## PF3D7_1147700 ATP synthase subunit delta, mitochondrial, putative in Plasmodium falciparum [Q8IHP4]

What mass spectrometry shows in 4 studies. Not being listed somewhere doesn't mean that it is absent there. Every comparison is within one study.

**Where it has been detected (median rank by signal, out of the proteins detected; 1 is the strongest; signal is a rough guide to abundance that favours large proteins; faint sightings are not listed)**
- gametocytes; rank 1100 of 4700 (1 study)
- cultured cells; rank 1500 of 3800 (2 studies, 1300 to 1600)
- asexual blood stage (Plasmodium falciparum with Homo sapiens); rank 2100 of 5900 (1 study)
- stage V gametocytes; rank 1400 of 2300 (1 study)

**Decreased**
- GD1 knockout vs wild type, day 3, in Plasmodium falciparum gametocytes in cultured human red blood cells: 2.1-fold (n=5)
- GD1 knockout vs wild type, day 5, in Plasmodium falciparum gametocytes in cultured human red blood cells: 1.7-fold (n=5)